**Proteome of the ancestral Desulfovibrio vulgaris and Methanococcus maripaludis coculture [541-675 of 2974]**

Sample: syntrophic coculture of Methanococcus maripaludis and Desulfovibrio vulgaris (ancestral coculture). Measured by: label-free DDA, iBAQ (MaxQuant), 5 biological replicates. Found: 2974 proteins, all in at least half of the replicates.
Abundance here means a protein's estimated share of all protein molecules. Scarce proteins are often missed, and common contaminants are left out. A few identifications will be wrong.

| Rank | Gene | Accession | Name | Organism | Abundance (%) | Seen in |
| --- | --- | --- | --- | --- | --- | --- |
| 541 | DVU_0072 | Q72FZ1 | Glucose-1-phosphate cytidylyl-transferase | Nitratidesulfovibrio vulgaris | 0.025 | 5/5 |
| 542 | lysA | Q6LXZ3 | Diaminopimelate decarboxylase | Methanococcus maripaludis | 0.025 | 5/5 |
| 543 | gcvPB | Q72C60 | Glycine dehydrogenase (aminomethyl-transferring) | Nitratidesulfovibrio vulgaris | 0.025 | 5/5 |
| 544 | DVU_0170 | Q72FP3 | Methyl-accepting chemotaxis protein | Nitratidesulfovibrio vulgaris | 0.025 | 5/5 |
| 545 | DVU_3206 | Q726E7 | Phosphoribosylaminoimidazolecarboxamide formyltransferase, putative | Nitratidesulfovibrio vulgaris | 0.025 | 5/5 |
| 546 | DVU_1408 | Q72C76 | Uncharacterized protein | Nitratidesulfovibrio vulgaris | 0.025 | 5/5 |
| 547 | DVU_3294 | Q725Y0 | Aldehyde dehydrogenase (NADP) family protein | Nitratidesulfovibrio vulgaris | 0.025 | 5/5 |
| 548 | DVU_1343 | Q72CE0 | Cation ABC transporter, periplasmc-binding protein | Nitratidesulfovibrio vulgaris | 0.025 | 5/5 |
| 549 | leuA | Q6LYC8 | 2-isopropylmalate synthase | Methanococcus maripaludis | 0.025 | 5/5 |
| 550 | DVU_0501 | Q72ER8 | Uncharacterized protein | Nitratidesulfovibrio vulgaris | 0.025 | 5/5 |
| 551 | atpD | Q6LYE5 | A-type ATP synthase subunit D | Methanococcus maripaludis | 0.025 | 5/5 |
| 552 | DVU_1065 | Q72D64 | Peptidyl-prolyl cis-trans isomerse domain protein | Nitratidesulfovibrio vulgaris | 0.025 | 5/5 |
| 553 | gmd | Q72EX0 | GDP-mannose 4,6-dehydratase | Nitratidesulfovibrio vulgaris | 0.025 | 5/5 |
| 554 | trpS | Q72FS1 | Tryptophan--tRNA ligase | Nitratidesulfovibrio vulgaris | 0.025 | 5/5 |
| 555 | MMP0141 | Q6M0X7 | Conserved archaeal protein | Methanococcus maripaludis | 0.025 | 5/5 |
| 556 | DVU_1973 | Q72AL9 | Rhodanese-like domain protein | Nitratidesulfovibrio vulgaris | 0.024 | 5/5 |
| 557 | DVU_1834 | Q72B06 | Pyruvate carboxylase | Nitratidesulfovibrio vulgaris | 0.024 | 5/5 |
| 558 | MMP0440 | Q6M032 | DNA-directed RNA polymerase subunit E | Methanococcus maripaludis | 0.024 | 5/5 |
| 559 | DVU_0242 | Q72FH1 | SEC-C motif domain protein | Nitratidesulfovibrio vulgaris | 0.024 | 5/5 |
| 560 | DVU_2107 | Q72A90 | Dinitrogenase iron-molybdenum cofactor biosynthesis domain-containing protein | Nitratidesulfovibrio vulgaris | 0.024 | 5/5 |
| 561 | MMP1116 | Q6LY75 | Endoglucanase | Methanococcus maripaludis | 0.024 | 5/5 |
| 562 | MMP1634 | Q6LWS2 | UPF0033 domain-containing protein | Methanococcus maripaludis | 0.024 | 5/5 |
| 563 | alaS | P61700 | Alanine--tRNA ligase | Nitratidesulfovibrio vulgaris | 0.024 | 5/5 |
| 564 | DVU_2481 | Q728X1 | Formate dehydrogenase, beta subunit, putative | Nitratidesulfovibrio vulgaris | 0.024 | 5/5 |
| 565 | DVU_1491 | Q72BZ3 | YcfA family protein | Nitratidesulfovibrio vulgaris | 0.024 | 4/5 |
| 566 | serS | O30520 | Type-2 serine--tRNA ligase | Methanococcus maripaludis | 0.023 | 5/5 |
| 567 | secE | Q727D3 | Protein translocase subunit SecE | Nitratidesulfovibrio vulgaris | 0.023 | 5/5 |
| 568 | fabF | Q72CS9 | 3-oxoacyl-[acyl-carrier-protein] synthase 2 | Nitratidesulfovibrio vulgaris | 0.023 | 5/5 |
| 569 | atpH | Q6LYF3 | A1A0 ATPase, subunit H | Methanococcus maripaludis | 0.023 | 5/5 |
| 570 | glmS | Q726F2 | Glutamine--fructose-6-phosphate aminotransferase [isomerizing] | Nitratidesulfovibrio vulgaris | 0.023 | 5/5 |
| 571 | pheS | Q728R9 | Phenylalanine--tRNA ligase alpha subunit | Nitratidesulfovibrio vulgaris | 0.023 | 5/5 |
| 572 | lpxA | Q729I3 | Acyl-[acyl-carrier-protein]--UDP-N-acetylglucosamine O-acyltransferase | Nitratidesulfovibrio vulgaris | 0.023 | 5/5 |
| 573 | DVU_1020 | Q72DA9 | HD domain/sensory box protein | Nitratidesulfovibrio vulgaris | 0.023 | 5/5 |
| 574 | ftsA | Q728V2 | Cell division protein FtsA | Nitratidesulfovibrio vulgaris | 0.023 | 5/5 |
| 575 | eif5a | Q6LYN8 | Translation initiation factor 5A | Methanococcus maripaludis | 0.023 | 5/5 |
| 576 | gltB | Q6M137 | Archaeal glutamate synthase | Methanococcus maripaludis | 0.023 | 5/5 |
| 577 | DVU_2077 | Q72AC0 | PBS lyase HEAT domain protein repeat-containing protein | Nitratidesulfovibrio vulgaris | 0.023 | 5/5 |
| 578 | tal | Q6LXP1 | Probable transaldolase | Methanococcus maripaludis | 0.023 | 5/5 |
| 579 | DVU_0395 | Q72F20 | HIT family protein | Nitratidesulfovibrio vulgaris | 0.023 | 5/5 |
| 580 | DVU_2416 | Q729D5 | EVE domain-containing protein | Nitratidesulfovibrio vulgaris | 0.023 | 5/5 |
| 581 | rnfG | Q727R1 | Ion-translocating oxidoreductase complex subunit G | Nitratidesulfovibrio vulgaris | 0.022 | 5/5 |
| 582 | DVU_2398 | Q729F3 | Rubrerythrin domain-containing protein | Nitratidesulfovibrio vulgaris | 0.022 | 5/5 |
| 583 | DVU_3176 | Q725J7 | UDP-glucose/GDP-mannose dehydrogenase family protein | Nitratidesulfovibrio vulgaris | 0.022 | 5/5 |
| 584 | ileS | Q72AR5 | Isoleucine--tRNA ligase | Nitratidesulfovibrio vulgaris | 0.022 | 5/5 |
| 585 | DVU_0296 | Q72FB8 | Peptidase, M24 family | Nitratidesulfovibrio vulgaris | 0.022 | 5/5 |
| 586 | DVU_2289 | Q729R0 | Hydrogenase, CooX subunit, putative | Nitratidesulfovibrio vulgaris | 0.022 | 5/5 |
| 587 | recA | P62214 | Protein RecA | Nitratidesulfovibrio vulgaris | 0.022 | 5/5 |
| 588 | DVU_0336 | Q72F78 | Aminotransferase, DegT/DnrJ/EryC1/StrS family | Nitratidesulfovibrio vulgaris | 0.022 | 5/5 |
| 589 | DVU_2787 | Q727R8 | Conserved domain protein | Nitratidesulfovibrio vulgaris | 0.022 | 5/5 |
| 590 | purC | Q72DY4 | Phosphoribosylaminoimidazole-succinocarboxamide synthase | Nitratidesulfovibrio vulgaris | 0.022 | 5/5 |
| 591 | queF | Q72DG6 | NADPH-dependent 7-cyano-7-deazaguanine reductase | Nitratidesulfovibrio vulgaris | 0.022 | 5/5 |
| 592 | DVU_1581 | Q72BQ3 | Uncharacterized protein | Nitratidesulfovibrio vulgaris | 0.022 | 5/5 |
| 593 | ribH | P61730 | 6,7-dimethyl-8-ribityllumazine synthase | Methanococcus maripaludis | 0.022 | 5/5 |
| 594 | ef1b | Q6LXF0 | Elongation factor 1-beta | Methanococcus maripaludis | 0.022 | 5/5 |
| 595 | cysS | Q72BQ5 | Cysteine--tRNA ligase | Nitratidesulfovibrio vulgaris | 0.022 | 5/5 |
| 596 | aroC | Q72DN5 | Chorismate synthase | Nitratidesulfovibrio vulgaris | 0.022 | 5/5 |
| 597 | MMP0181 | Q6M0T7 | DUF4352 domain-containing protein | Methanococcus maripaludis | 0.022 | 5/5 |
| 598 | MMP1135 | Q6LY56 | Flavodoxin:Beta-lactamase-like | Methanococcus maripaludis | 0.022 | 5/5 |
| 599 | DVU_1952 | Q72AP0 | Ancillary SecYEG translocon subunit/Cell division coordinator CpoB TPR domain-containing protein | Nitratidesulfovibrio vulgaris | 0.022 | 5/5 |
| 600 | grpE | Q72DW7 | Protein GrpE | Nitratidesulfovibrio vulgaris | 0.021 | 5/5 |
| 601 | argS | Q72CN5 | Arginine--tRNA ligase | Nitratidesulfovibrio vulgaris | 0.021 | 5/5 |
| 602 | MMP1161 | Q6LY32 | Conserved hypothetical Archael protein | Methanococcus maripaludis | 0.021 | 5/5 |
| 603 | moaC | Q72FC5 | Cyclic pyranopterin monophosphate synthase | Nitratidesulfovibrio vulgaris | 0.021 | 5/5 |
| 604 | pdxS | Q6M115 | Pyridoxal 5'-phosphate synthase subunit PdxS | Methanococcus maripaludis | 0.021 | 5/5 |
| 605 | DVU_0036 | Q72G25 | Zinc resistance-associated protein | Nitratidesulfovibrio vulgaris | 0.021 | 5/5 |
| 606 | purA | Q6LXC0 | Adenylosuccinate synthetase | Methanococcus maripaludis | 0.021 | 5/5 |
| 607 | DVU_3235 | Q726C1 | IMP cyclohydrolase, putative | Nitratidesulfovibrio vulgaris | 0.021 | 5/5 |
| 608 | MMP0344 | Q6M0C7 | Conserved hypothetical archaeal protein | Methanococcus maripaludis | 0.021 | 5/5 |
| 609 | MMP1218 | Q6LXX7 | Ornithine cyclodeaminase | Methanococcus maripaludis | 0.021 | 5/5 |
| 610 | argC | Q72ES7 | N-acetyl-gamma-glutamyl-phosphate reductase | Nitratidesulfovibrio vulgaris | 0.02 | 5/5 |
| 611 | DVU_2430 | Q729C1 | RNA-binding protein | Nitratidesulfovibrio vulgaris | 0.02 | 5/5 |
| 612 | MMP1593 | Q6LWW1 | DUF1743 domain-containing protein | Methanococcus maripaludis | 0.02 | 5/5 |
| 613 | thrS | Q728R5 | Threonine--tRNA ligase | Nitratidesulfovibrio vulgaris | 0.02 | 5/5 |
| 614 | rsfS | Q72BL7 | Ribosomal silencing factor RsfS | Nitratidesulfovibrio vulgaris | 0.02 | 5/5 |
| 615 | pspA | Q726W8 | Phage shock protein A | Nitratidesulfovibrio vulgaris | 0.02 | 5/5 |
| 616 | hdrC1 | Q6LY39 | H(2)/formate:CoB-CoM heterodisulfide,ferredoxin reductase subunit C1 | Methanococcus maripaludis | 0.02 | 5/5 |
| 617 | secA | Q72DV4 | Protein translocase subunit SecA | Nitratidesulfovibrio vulgaris | 0.02 | 5/5 |
| 618 | leuB | Q6LZT4 | 3-isopropylmalate dehydrogenase | Methanococcus maripaludis | 0.02 | 5/5 |
| 619 | DVU_0352 | Q72F62 | Aminotransferase, DegT/DnrJ/EryC1/StrS family | Nitratidesulfovibrio vulgaris | 0.02 | 5/5 |
| 620 | cheB2 | P62637 | Protein-glutamate methylesterase/protein-glutamine glutaminase 2 | Nitratidesulfovibrio vulgaris | 0.02 | 5/5 |
| 621 | DVU_1064 | Q72D65 | Aconitate hydratase A | Nitratidesulfovibrio vulgaris | 0.02 | 5/5 |
| 622 | ribAB | Q72CT4 | Riboflavin biosynthesis protein RibBA | Nitratidesulfovibrio vulgaris | 0.02 | 5/5 |
| 623 | thrC | Q6M0Y3 | Threonine synthase | Methanococcus maripaludis | 0.02 | 5/5 |
| 624 | ftsZ | Q728V3 | Cell division protein FtsZ | Nitratidesulfovibrio vulgaris | 0.02 | 5/5 |
| 625 | ppiB-1 | Q72FD0 | Peptidyl-prolyl cis-trans isomerase | Nitratidesulfovibrio vulgaris | 0.02 | 5/5 |
| 626 | ilvB-2 | Q3V892 | Acetolactate synthase | Nitratidesulfovibrio vulgaris | 0.02 | 5/5 |
| 627 | DVU_1901 | Q72AT9 | Peptidyl-prolyl cis-trans isomerase domain protein | Nitratidesulfovibrio vulgaris | 0.02 | 5/5 |
| 628 | DVU_2310 | Q729P0 | Metallo-beta-lactamase family protein | Nitratidesulfovibrio vulgaris | 0.02 | 5/5 |
| 629 | MMP1509 | P0CW69 | UPF0212 protein MMP1509 | Methanococcus maripaludis | 0.02 | 5/5 |
| 630 | MMP0593 | Q6LZN1 | Walker type ATPase | Methanococcus maripaludis | 0.02 | 5/5 |
| 631 | DVU_2342 | Q729K8 | Amino acid ABC transporter, periplasmic amino acid-binding protein | Nitratidesulfovibrio vulgaris | 0.02 | 5/5 |
| 632 | DVU_0741 | Q72E38 | Lipoprotein | Nitratidesulfovibrio vulgaris | 0.02 | 5/5 |
| 633 | DVU_2792 | Q727R3 | Electron transport complex protein RnfC, putative | Nitratidesulfovibrio vulgaris | 0.019 | 5/5 |
| 634 | purB | Q727B3 | Adenylosuccinate lyase | Nitratidesulfovibrio vulgaris | 0.019 | 5/5 |
| 635 | vhuB | Q6LWL7 | Polyferredoxin, associated with F420-non-reducing hydrogenase | Methanococcus maripaludis | 0.019 | 5/5 |
| 636 | DVU_0742 | Q72E37 | UspA domain-containing protein | Nitratidesulfovibrio vulgaris | 0.019 | 5/5 |
| 637 | argB | Q72C18 | Acetylglutamate kinase | Nitratidesulfovibrio vulgaris | 0.019 | 5/5 |
| 638 | hynA-1 | Q72AS0 | Periplasmic | Nitratidesulfovibrio vulgaris | 0.019 | 5/5 |
| 639 | purM | Q72C78 | Phosphoribosylformylglycinamidine cyclo-ligase | Nitratidesulfovibrio vulgaris | 0.019 | 5/5 |
| 640 | DVU_1257 | Q72CM6 | RNA-binding protein | Nitratidesulfovibrio vulgaris | 0.019 | 5/5 |
| 641 | fbp | Q72AZ9 | Fructose-1,6-bisphosphatase class 1 | Nitratidesulfovibrio vulgaris | 0.019 | 5/5 |
| 642 | DVU_3293 | Q725Y1 | Thiamine pyrophosphate-requiring enzyme | Nitratidesulfovibrio vulgaris | 0.019 | 5/5 |
| 643 | DVU_1891 | Q72AU9 | Glycosyltransferase | Nitratidesulfovibrio vulgaris | 0.019 | 5/5 |
| 644 | MMP0884 | Q6LYV3 | Uncharacterized protein | Methanococcus maripaludis | 0.019 | 5/5 |
| 645 | DVU_2287 | Q729R2 | Hydrogenase, CooK subunit, selenocysteine-containing, putative | Nitratidesulfovibrio vulgaris | 0.019 | 5/5 |
| 646 | DVU_2420 | Q729D1 | Superoxide dismutase | Nitratidesulfovibrio vulgaris | 0.019 | 5/5 |
| 647 | DVU_3355 | Q725R9 | SPFH domain/Band 7 family protein | Nitratidesulfovibrio vulgaris | 0.019 | 5/5 |
| 648 | pfkA | Q72AD6 | ATP-dependent 6-phosphofructokinase | Nitratidesulfovibrio vulgaris | 0.019 | 5/5 |
| 649 | DVU_1658 | Q72BH8 | Transaldolase, putative | Nitratidesulfovibrio vulgaris | 0.019 | 5/5 |
| 650 | DVU_0063 | Q72G00 | Transcriptional regulator, MarR family | Nitratidesulfovibrio vulgaris | 0.019 | 5/5 |
| 651 | guaB | Q6M0Y5 | Inosine-5-monophosphate dehydrogenase | Methanococcus maripaludis | 0.019 | 5/5 |
| 652 | DVU_1177 | Q72CV6 | Uncharacterized protein | Nitratidesulfovibrio vulgaris | 0.019 | 5/5 |
| 653 | eif2b | Q6M0H3 | Translation initiation factor 2 subunit beta | Methanococcus maripaludis | 0.019 | 5/5 |
| 654 | DVU_3118 | Q726I9 | Stress-response A/B barrel domain-containing protein | Nitratidesulfovibrio vulgaris | 0.018 | 5/5 |
| 655 | MMP1569 | Q6LWY5 | Conserved hypothetical archaeal protein | Methanococcus maripaludis | 0.018 | 5/5 |
| 656 | DVU_0629 | Q72EE9 | Transcriptional regulator, TetR family | Nitratidesulfovibrio vulgaris | 0.018 | 5/5 |
| 657 | DVU_1471 | Q72C13 | Heat shock protein, Hsp20 family | Nitratidesulfovibrio vulgaris | 0.018 | 5/5 |
| 658 | DVU_1109 | Q72D22 | ATPase domain protein | Nitratidesulfovibrio vulgaris | 0.018 | 5/5 |
| 659 | DVU_0342 | Q72F72 | NAD-dependent epimerase/dehydratase family protein | Nitratidesulfovibrio vulgaris | 0.018 | 5/5 |
| 660 | ilvE | Q6M0Y6 | Branched-chain-amino-acid aminotransferase | Methanococcus maripaludis | 0.018 | 5/5 |
| 661 | radA | P0CW59 | DNA repair and recombination protein RadA | Methanococcus maripaludis | 0.018 | 5/5 |
| 662 | rex | Q72DL3 | Redox-sensing transcriptional repressor Rex | Nitratidesulfovibrio vulgaris | 0.018 | 5/5 |
| 663 | DVU_2771 | Q727T3 | Tim44 domain-containing protein | Nitratidesulfovibrio vulgaris | 0.018 | 5/5 |
| 664 | DVU_1762 | Q72B74 | Inner membrane protein YccF | Nitratidesulfovibrio vulgaris | 0.018 | 5/5 |
| 665 | mtrE | Q6LWZ4 | Tetrahydromethanopterin S-methyltransferase subunit E | Methanococcus maripaludis | 0.018 | 5/5 |
| 666 | DVU_1931 | Q72AR1 | Iron-sulfur cluster-binding protein | Nitratidesulfovibrio vulgaris | 0.018 | 5/5 |
| 667 | argD | Q729K3 | Acetylornithine aminotransferase | Nitratidesulfovibrio vulgaris | 0.018 | 5/5 |
| 668 | DVU_0262 | Q72FF2 | Uncharacterized protein | Nitratidesulfovibrio vulgaris | 0.018 | 5/5 |
| 669 | DVU_2288 | Q729R1 | Hydrogenase, CooL subunit, putative | Nitratidesulfovibrio vulgaris | 0.018 | 5/5 |
| 670 | dapB | Q6LYR5 | 4-hydroxy-tetrahydrodipicolinate reductase | Methanococcus maripaludis | 0.018 | 5/5 |
| 671 | rfbC | Q72E80 | dTDP-4-dehydrorhamnose 3,5-epimerase | Nitratidesulfovibrio vulgaris | 0.018 | 5/5 |
| 672 | apgM | Q6LXB3 | 2,3-bisphosphoglycerate-independent phosphoglycerate mutase | Methanococcus maripaludis | 0.018 | 5/5 |
| 673 | DVU_1948 | Q72AP4 | Uncharacterized protein | Nitratidesulfovibrio vulgaris | 0.018 | 5/5 |
| 674 | DVU_2364 | Q729I6 | Aminotransferase, classes I and II | Nitratidesulfovibrio vulgaris | 0.018 | 5/5 |
| 675 | pyrE | Q727B2 | Orotate phosphoribosyltransferase | Nitratidesulfovibrio vulgaris | 0.018 | 5/5 |